# PC 18:0_20:4;O

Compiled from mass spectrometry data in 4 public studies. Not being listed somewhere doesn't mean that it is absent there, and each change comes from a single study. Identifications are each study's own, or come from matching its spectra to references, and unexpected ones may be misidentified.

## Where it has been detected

MDA-MB-231 cells (Homo sapiens)	1 study
brain (Mesocricetus auratus)	1 study
liver (Mus musculus)	1 study

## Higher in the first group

1 µM RSL3 vs DMSO, 4 h — human MDA-MB-231 breast cancer cells — 2.2× (n=3)
10 µM RSL3 vs DMSO, 4 h — human MDA-MB-231 breast cancer cells — 1.8× (n=3)
1 µM RSL3 vs DMSO, 2 h, in control shRNA cells — human MDA-MB-231 breast cancer cells — 1.9× (n=3)
1 µM RSL3 (2 h) vs DMSO — human MDA-MB-231 breast cancer cells — 1.8× (n=6)
10 µM RSL3 (2 h) vs DMSO — human MDA-MB-231 breast cancer cells — 1.8× (n=3)
1 µM compound 1 (2 h) vs DMSO — human MDA-MB-231 breast cancer cells — 3.6× (n=3)
3 µM compound 1 (2 h) vs DMSO — human MDA-MB-231 breast cancer cells — 3.7× (n=3); this study has 5 more such comparisons

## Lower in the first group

Zeb1 knockdown vs control shRNA, DMSO, 2 h — human MDA-MB-231 breast cancer cells — 7.3× (n=3)
Zeb1 knockdown vs control shRNA, 1 µM RSL3, 2 h — human MDA-MB-231 breast cancer cells — 13× (n=3)
RSL3 plus ferrostatin-1 vs RSL3 alone, 1 µM RSL3 for 2 h — human MDA-MB-231 breast cancer cells — 2.5× (n=3)